== DNA-directed RNA polymerase I subunit rpa49 (rpa49) in Schizosaccharomyces pombe ==

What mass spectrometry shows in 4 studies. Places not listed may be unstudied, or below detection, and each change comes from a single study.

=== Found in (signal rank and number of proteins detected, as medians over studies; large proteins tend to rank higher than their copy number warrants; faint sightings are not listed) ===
- cultured cells	#1100 of 2400 (3 studies, 910 to 1100)

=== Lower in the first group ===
- Schizosaccharomyces pombe whole-cell lysates; phosphate-free medium for 4 h vs before starvation: 1.4×
- Schizosaccharomyces pombe whole-cell lysates; phosphate-free medium for 8 h vs before starvation: 1.9×
- Schizosaccharomyces pombe whole-cell lysates; phosphate-free medium for 12 h vs before starvation: 2.1×
- Schizosaccharomyces pombe whole-cell lysates; phosphate-free medium for 24 h vs before starvation: 2.2×